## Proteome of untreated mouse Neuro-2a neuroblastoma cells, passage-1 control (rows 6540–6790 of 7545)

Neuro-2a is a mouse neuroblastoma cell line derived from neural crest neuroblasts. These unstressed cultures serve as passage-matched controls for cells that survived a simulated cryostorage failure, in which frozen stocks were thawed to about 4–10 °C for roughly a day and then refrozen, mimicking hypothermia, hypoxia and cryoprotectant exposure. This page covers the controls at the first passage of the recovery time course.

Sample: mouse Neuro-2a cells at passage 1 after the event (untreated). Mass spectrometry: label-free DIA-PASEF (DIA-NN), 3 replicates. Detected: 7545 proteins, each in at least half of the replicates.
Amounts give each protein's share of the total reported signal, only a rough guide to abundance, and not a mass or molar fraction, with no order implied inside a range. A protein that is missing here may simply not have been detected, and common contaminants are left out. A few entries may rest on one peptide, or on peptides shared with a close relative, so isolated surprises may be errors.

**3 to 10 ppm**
2900026A02Rik (RIKEN cDNA 2900026A02 gene) [A0A1B0GR85]; Aldoc (Fructose-bisphosphate aldolase C) [P05063]; Alg12 (Dol-P-Man:Man(7)GlcNAc(2)-PP-Dol alpha-1,6-mannosyltransferase) [Q8VDB2]; Alk (ALK tyrosine kinase receptor) [P97793]; Amz2 (Archaemetzincin-2) [Q400C8]; Anks1a (Ankyrin repeat and SAM domain-containing protein 1A) [P59672]; Ap4e1 (AP-4 complex subunit epsilon-1) [Q80V94]; Ap5z1 (AP-5 complex subunit zeta-1) [Q3U829]; Apaf1 (Apoptotic protease-activating factor 1) [O88879]; Apc (Adenomatous polyposis coli protein) [Q61315]; Arl10 (ADP-ribosylation factor-like protein 10) [Q9QXJ4]; Arl13b (ADP-ribosylation factor-like protein 13B) [Q640N2].
Arl6 (ADP-ribosylation factor-like protein 6) [O88848]; Arrdc3 (Arrestin domain-containing protein 3) [Q7TPQ9]; Asah2 (Neutral ceramidase) [Q9JHE3]; Atg4b (Cysteine protease ATG4B) [Q8BGE6]; Atp11b (Phospholipid-transporting ATPase IF) [Q6DFW5]; Atxn1l (Ataxin-1-like) [P0C7T6]; Bcl2l11 (Bcl-2-like protein 11) [O54918]; Bcl9l (B-cell CLL/lymphoma 9-like protein) [Q67FY2]; Bod1 (Biorientation of chromosomes in cell division protein 1) [Q5SQY2]; Borcs6 (BLOC-1-related complex subunit 6) [Q9D6W8]; Brms1 (Breast cancer metastasis-suppressor 1 homolog) [Q99N20]; Brpf3 (Bromodomain and PHD finger-containing protein 3) [B2KF05].
C2cd5 (C2 domain-containing protein 5) [Q7TPS5]; C9orf72 (Guanine nucleotide exchange factor C9orf72 homolog) [Q6DFW0]; Cacnb1 (Voltage-dependent L-type calcium channel subunit beta-1) [Q8R3Z5]; Cblb (E3 ubiquitin-protein ligase CBL-B) [Q3TTA7]; Ccdc66 (Coiled-coil domain-containing protein 66) [Q6NS45]; Ccdc74a (Coiled-coil domain-containing 74A) [S4R1K8]; Ccdc97 (Coiled-coil domain-containing protein 97) [Q9DBT3]; Cchcr1 (Coiled-coil alpha-helical rod protein 1) [Q8K2I2]; Cdkn1a (Cyclin-dependent kinase inhibitor 1) [P39689]; Cenatac (Centrosomal AT-AC splicing factor) [Q4VA36]; Cenpx (Centromere protein X) [Q8C4X1]; Cep164 (Centrosomal protein of 164 kDa) [Q5DU05].
Cep44 (Centrosomal protein of 44 kDa) [Q5HZK1]; Cep70 (Centrosomal protein of 70 kDa) [Q6IQY5]; Cercam (Inactive glycosyltransferase 25 family member 3) [A3KGW5]; Cic (Protein capicua homolog) [Q924A2]; Clcn2 (Chloride channel protein 2) [Q9R0A1]; Cln3 (Battenin) [Q61124]; Cnnm2 (Metal transporter CNNM2) [Q3TWN3]; Cnot6 (CCR4-NOT transcription complex subunit 6) [Q8K3P5]; Crabp1 (Cellular retinoic acid-binding protein 1) [P62965]; Crtc1 (CREB-regulated transcription coactivator 1) [Q68ED7]; Cyb561d2 (Transmembrane reductase CYB561D2) [Q9WUE3]; Cyp4f14 (Leukotriene-B4 omega-hydroxylase 3) [Q9EP75].
Dcp1b (mRNA-decapping enzyme 1B) [Q3U564]; Ddx25 (ATP-dependent RNA helicase DDX25) [Q9QY15]; Dennd6a (Protein DENND6A) [Q8BH65]; Dgcr2 (Integral membrane protein DGCR2/IDD) [P98154]; Dhx40 (Probable ATP-dependent RNA helicase DHX40) [Q6PE54]; Dis3l (DIS3-like exonuclease 1) [Q8C0S1]; Dlg2 (Disks large homolog 2) [Q91XM9]; Dlg5 (Disks large homolog 5) [E9Q9R9]; Dus2 (tRNA-dihydrouridine(20) synthase [NAD(P)+]-like) [Q9D7B1]; Dysf (Dysferlin) [Q9ESD7]; E2f5 (Transcription factor E2F5) [Q61502]; Egln1 (Egl nine homolog 1) [Q91YE3].
Esco1 (N-acetyltransferase ESCO1) [Q69Z69]; Etfrf1 (Electron transfer flavoprotein regulatory factor 1) [Q91V16]; Etv3 (ETS translocation variant 3) [Q8R4Z4]; Etv4 (ETS translocation variant 4) [P28322]; Exoc6 (Exocyst complex component 6) [Q8R313]; Fahd1 (Oxaloacetate tautomerase FAHD1, mitochondrial) [Q8R0F8]; Fam118a (Protein FAM118A) [Q91YN1]; Fam13c (Protein FAM13C) [Q9DBR2]; Fbxl8 (F-box/LRR-repeat protein 8) [Q8CIG9]; Fbxo22 (F-box only protein 22) [Q78JE5]; Fcsk (L-fucose kinase) [Q7TMC8]; Focad (Focadhesin) [A2AKG8].
Foxo3 (Forkhead box protein O3) [Q9WVH4]; Fuca2 (Plasma alpha-L-fucosidase) [Q99KR8]; Gabbr1 (Gamma-aminobutyric acid type B receptor subunit 1) [Q9WV18]; Galm (Galactose mutarotase) [Q8K157]; Garnl3 (GTPase-activating Rap/Ran-GAP domain-like protein 3) [Q3V0G7]; Gatad2a (Transcriptional repressor p66 alpha) [E9QMN5]; Ggt5 (Glutathione hydrolase 5 proenzyme) [Q9Z2A9]; Glcci1 (Glucocorticoid-induced transcript 1 protein) [Q8K3I9]; Gm45062 (UMAP1-MVP12-associated (UMA) domain-containing 1) [E0CXP6]; Gmip (GEM-interacting protein) [Q6PGG2]; Gmppa (Mannose-1-phosphate guanylyltransferase regulatory subunit alpha) [Q922H4]; Gnpda2 (Glucosamine-6-phosphate deaminase 2) [Q9CRC9].
Gpatch2 (G patch domain-containing protein 2) [Q7TQC7]; Grb14 (Growth factor receptor-bound protein 14) [Q9JLM9]; Grm1 (Metabotropic glutamate receptor 1) [P97772]; Gspt2 (Eukaryotic peptide chain release factor GTP-binding subunit ERF3B) [Q149F3]; Gtf2a1 (Transcription initiation factor IIA subunit 1) [Q99PM3]; Gtpbp6 (Putative GTP-binding protein 6) [Q3U6U5]; Gzf1 (GDNF-inducible zinc finger protein 1) [Q4VBD9]; H2-K1 (H-2 class I histocompatibility antigen, K-K alpha chain) [A0A494B9G8]; Heatr6 (HEAT repeat-containing protein 6) [Q6P1G0]; Hyls1 (Centriolar and ciliogenesis-associated protein HYLS1) [Q9CXX0]; Icmt (Protein-S-isoprenylcysteine O-methyltransferase) [Q9EQK7]; Ift122 (Intraflagellar transport protein 122 homolog) [Q6NWV3].
Inpp1 (Inositol polyphosphate 1-phosphatase) [P49442]; Ipo13 (Importin-13) [Q8K0C1]; Itfg2 (KICSTOR complex protein ITFG2) [Q91WI7]; Itgb1bp1 (Integrin beta-1-binding protein 1) [O35671]; Itgb4 (Integrin beta-4) [A2A863]; Jakmip2 (Janus kinase and microtubule-interacting protein 2) [D3YXK0]; Kat2a/Kat2b (Histone acetyltransferase KAT2A) [Q9JHD2]; Kctd15 (BTB/POZ domain-containing protein KCTD15) [Q8K0E1]; Kdm4b (Lysine-specific demethylase 4B) [Q91VY5]; Kif18a (Kinesin-like protein KIF18A) [Q91WD7]; Klhl9 (Kelch-like protein 9) [Q6ZPT1]; Kxd1 (KxDL motif-containing protein 1) [Q80XH1].
Lage3 (EKC/KEOPS complex subunit Lage3) [Q9CR70]; Larp1b (La ribonucleoprotein domain family, member 1B) [A0A0A6YWC2]; Lrp5 (Low-density lipoprotein receptor-related protein 5) [Q91VN0]; Lrrc42 (Leucine-rich repeat-containing protein 42) [Q8R2U7]; Lrrk1 (Leucine-rich repeat serine/threonine-protein kinase 1) [Q3UHC2]; Magi3 (Membrane-associated guanylate kinase, WW and PDZ domain-containing protein 3) [Q9EQJ9]; Man2a2 (Alpha-mannosidase 2x) [Q8BRK9]; Man2c1 (Alpha-mannosidase 2C1) [Q91W89]; Map2k3 (Dual specificity mitogen-activated protein kinase kinase 3) [O09110]; Map3k12 (Mitogen-activated protein kinase kinase kinase 12) [Q60700]; Map3k7 (Mitogen-activated protein kinase kinase kinase 7) [Q62073]; Mapk8 (Stress-activated protein kinase JNK) [A6P3E4].
Mapk8ip1 (C-Jun-amino-terminal kinase-interacting protein 1) [Q9WVI9]; Marchf7 (E3 ubiquitin-protein ligase MARCHF7) [Q9WV66]; Mbd6 (Methyl-CpG-binding domain protein 6) [Q3TY92]; Med13 (Mediator of RNA polymerase II transcription subunit 13) [Q5SWW4]; Mettl17 (Ribosome assembly protein METTL17, mitochondrial) [Q3U2U7]; Mfsd14b (Hippocampus abundant transcript-like protein 1) [Q8CIA9]; Mid1ip1 (Mid1-interacting protein 1) [Q9CQ20]; Mllt3 (Protein AF-9) [A2AM29]; Mrnip (MRN complex-interacting protein) [Q9D1F5]; Mrtfa (Myocardin-related transcription factor A) [Q8K4J6]; Mtg2 (Mitochondrial ribosome-associated GTPase 2) [I6L986]; Mynn (Myoneurin) [Q99MD8].
Myo9a (Unconventional myosin-IXa) [Q8C170]; Myof (Myoferlin) [Q69ZN7]; Mzt2 (Mitotic-spindle organizing protein 2) [Q9CQ25]; N4bp3 (NEDD4-binding protein 3) [Q8C7U1]; Nasp (Nuclear autoantigenic sperm protein) [B1AU75]; Natd1 (Protein NATD1) [Q9DBW3]; Ndufa11 (NADH dehydrogenase [ubiquinone] 1 alpha subcomplex subunit 11) [Q9D8B4]; Neil3 (Endonuclease 8-like 3) [Q8K203]; Nfkbiz (NF-kappa-B inhibitor zeta) [Q9EST8]; Nherf2 (Na(+)/H(+) exchange regulatory cofactor NHE-RF2) [Q9JHL1]; Nkapd1 (NKAP domain-containing 1) [E9PUQ3]; Nr2f6 (Nuclear receptor subfamily 2 group F member 6) [P43136].
Nudt2 (Bis(5'-nucleosyl)-tetraphosphatase [asymmetrical]) [P56380]; Nus1 (Dehydrodolichyl diphosphate synthase complex subunit Nus1) [Q99LJ8]; Obi1 (ORC ubiquitin ligase 1) [Q8K2Y0]; Osbpl11 (Oxysterol-binding protein-related protein 11) [Q8CI95]; Pak6 (Serine/threonine-protein kinase PAK 6) [Q3ULB5]; Pank3/Pank1/Pank2 (Pantothenate kinase 3) [Q8R2W9]; Parp3 (Protein mono-ADP-ribosyltransferase PARP3) [Q3ULW8]; Pcdha7/Pcdha4 (Protocadherin alpha-7) [Q91Y13]; Peds1 (Plasmanylethanolamine desaturase 1) [Q99LQ7]; Pknox1/Pknox2 (Homeobox protein PKNOX1) [O70477]; Plcl2 (Inactive phospholipase C-like protein 2) [Q8K394]; Plpp2 (Phospholipid phosphatase 2) [Q9DAX2].
Polr3k (DNA-directed RNA polymerase III subunit RPC10) [Q9CQZ7]; Popdc1 (Popeye domain-containing protein 1) [Q9ES83]; Ppp1r11 (E3 ubiquitin-protein ligase PPP1R11) [Q8K1L5]; Ppp1r35 (Protein phosphatase 1 regulatory subunit 35) [Q9D8C8]; Prelid1 (PRELI domain-containing protein 1, mitochondrial) [Q8R107]; Prkci (Protein kinase C iota type) [Q62074]; Prkg1/Prkg2 (cGMP-dependent protein kinase 1) [P0C605]; Ptov1 (Prostate tumor-overexpressed gene 1 protein homolog) [Q91VU8]; Ptpn13 (Tyrosine-protein phosphatase non-receptor type 13) [Q64512]; Ptpre (Receptor-type tyrosine-protein phosphatase epsilon) [P49446]; Ptrhd1 (Putative peptidyl-tRNA hydrolase PTRHD1) [D3Z4S3]; Qsox1 (Sulfhydryl oxidase 1) [Q8BND5].
Rab11fip1 (Rab11 family-interacting protein 1) [Q9D620]; Ralgapa2 (Ral GTPase-activating protein subunit alpha-2) [A3KGS3]; Rc3h1 (Roquin-1) [Q4VGL6]; Rfxap (Regulatory factor X-associated protein) [Q8VCG9]; Rgs10 (Regulator of G-protein signaling 10) [Q9CQE5]; Rnd2 (Rho-related GTP-binding protein RhoN) [Q9QYM5]; Rnf170 (E3 ubiquitin-protein ligase RNF170) [Q8CBG9]; Rnf19b (E3 ubiquitin-protein ligase RNF19B) [A2A7Q9]; Rnf220 (E3 ubiquitin-protein ligase Rnf220) [Q6PDX6]; Rps6ka6 (Ribosomal protein S6 kinase) [A2CEE5]; Rusc1 (AP-4 complex accessory subunit RUSC1) [Q8BG26]; Rusf1 (RUS family member 1) [A0A0R4J0B5].
S100pbp (S100P-binding protein) [Q9D5K4]; Samd4a (Protein Smaug homolog 1) [Q8CBY1]; Scly (Selenocysteine lyase) [Q9JLI6]; Scrt2/Scrt1 (Transcriptional repressor scratch 2) [Q8BTH6]; Sdccag8 (Serologically defined colon cancer antigen 8 homolog) [Q80UF4]; Sec22a (Vesicle-trafficking protein SEC22a) [Q8BH47]; Sfxn2 (Sideroflexin-2) [Q925N2]; Sgms1 (Phosphatidylcholine:ceramide cholinephosphotransferase 1) [Q8VCQ6]; Sharpin (Sharpin) [Q91WA6]; Sidt2 (SID1 transmembrane family member 2) [Q8CIF6]; Six4 (Homeobox protein SIX4) [Q61321]; Skor1 (SKI family transcriptional corepressor 1) [Q8BX46].
Slc12a5 (Solute carrier family 12 member 5) [Q91V14]; Slc19a2 (Thiamine transporter 1) [Q9EQN9]; Slc25a46 (Mitochondrial outer membrane protein SLC25A46) [Q9CQS4]; Slc30a5 (Proton-coupled zinc antiporter SLC30A5) [Q8R4H9]; Slf2 (SMC5-SMC6 complex localization factor protein 2) [Q6P9P0]; Slit2/Slit1 (Slit homolog 2 protein) [Q9R1B9]; Smarcd3 (SWI/SNF-related matrix-associated actin-dependent regulator of chromatin subfamily D member 3) [Q6P9Z1]; Snx18 (Sorting nexin) [Q8C788]; Spindoc (Spindlin interactor and repressor of chromatin-binding protein) [Q05AH6]; Sqor (Sulfide:quinone oxidoreductase, mitochondrial) [Q9R112]; Ss18l1 (Calcium-responsive transactivator) [Q8BW22]; St3gal2 (CMP-N-acetylneuraminate-beta-galactosamide-alpha-2,3-sialyltransferase 2) [Q11204].
St6gal1 (Beta-galactoside alpha-2,6-sialyltransferase 1) [Q64685]; St8sia3 (Alpha-N-acetylneuraminate alpha-2,8-sialyltransferase ST8SIA3) [Q64689]; Stard3 (StAR-related lipid transfer protein 3) [Q61542]; Susd2 (Sushi domain-containing protein 2) [Q9DBX3]; Syngr2 (Synaptogyrin-2) [O55101]; Tbc1d12 (TBC1 domain family member 12) [Q6A039]; Tcof1 (Treacle protein) [H3BIX0]; Tex9 (Testis-expressed protein 9) [Q9D845]; Tfpt (TCF3 fusion partner homolog) [Q3U1J1]; Tgs1 (Trimethylguanosine synthase) [Q923W1]; Thap11 (THAP domain-containing protein 11) [Q9JJD0]; Thap12 (52 kDa repressor of the inhibitor of the protein kinase) [Q9CUX1].
Tiam1 (Rho guanine nucleotide exchange factor TIAM1) [Q60610]; Tmc8 (Transmembrane channel-like protein 8) [Q7TN58]; Tmco6 (Transmembrane and coiled-coil domain-containing protein 6) [Q8BQX5]; Tmem115 (Transmembrane protein 115) [Q9WUH1]; Tmem129 (E3 ubiquitin-protein ligase TM129) [Q8K304]; Tnrc6c (Trinucleotide repeat-containing gene 6C protein) [Q3UHC0]; Tpst2 (Protein-tyrosine sulfotransferase 2) [O88856]; Traf3ip2 (E3 ubiquitin ligase TRAF3IP2) [Q8N7N6]; Trafd1 (TRAF-type zinc finger domain-containing protein 1) [Q3UDK1]; Trim21 (E3 ubiquitin-protein ligase TRIM21) [Q62191]; Trim26 (Tripartite motif-containing protein 26) [Q99PN3]; Trim41 (E3 ubiquitin-protein ligase TRIM41) [Q5NCC3].
Tspyl4 (Testis-specific Y-encoded-like protein 4) [Q8VD63]; Ttc7b (Tetratricopeptide repeat protein 7B) [E9Q6P5]; Tysnd1 (Peroxisomal leader peptide-processing protease) [Q9DBA6]; U2surp (U2 snRNP-associated SURP motif-containing protein) [Q6NV83]; Unc119 (Protein unc-119 homolog A) [Q9Z2R6]; Vamp2 (Vesicle-associated membrane protein 2) [P63044]; Vgll4 (Transcription cofactor vestigial-like protein 4) [Q80V24]; Vmn2r1 (Vomeronasal type-2 receptor 1) [O70410]; Wdfy3 (WD repeat and FYVE domain-containing protein 3) [Q6VNB8]; Wdr35 (WD repeat-containing protein 35) [Q8BND3]; Wdr41 (WD repeat-containing protein 41) [Q3UDP0]; Wdr59 (GATOR2 complex protein WDR59) [Q8C0M0].
Wls (Protein wntless homolog) [Q6DID7]; Xxylt1 (Xyloside xylosyltransferase 1) [Q3U4G3]; Zbtb20 (Zinc finger and BTB domain-containing protein 20) [Q8K0L9]; Zfhx2 (Zinc finger homeobox protein 2) [Q2MHN3]; Zfhx3 (Zinc finger homeobox protein 3) [E9QMD3]; Zfp90 (Zinc finger protein 90) [Q61967]; Zfp941 (Zinc finger protein 941) [Q6NV92]; Znf182 (Zinc finger protein 182) [Q6P560]; Znf496 (Zinc finger protein 496) [Q5SXI5]; Zrsr2 (U2 small nuclear ribonucleoprotein auxiliary factor 35 kDa subunit-related protein 2) [Q62377]; Zyg11b (Protein zyg-11 homolog B) [Q3UFS0].